**DDT, D-dopachrome decarboxylase in Felis catus [M3WBD6]**

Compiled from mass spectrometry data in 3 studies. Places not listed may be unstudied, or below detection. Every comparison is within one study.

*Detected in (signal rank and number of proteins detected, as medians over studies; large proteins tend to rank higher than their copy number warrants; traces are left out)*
• connective tissue  rank 290 of 1800 (1 study)
• oocytes  rank 540 of 3200 (1 study)
• brain  rank 470 of 1300 (1 study)
• skeletal muscle  rank 980 of 2100 (1 study)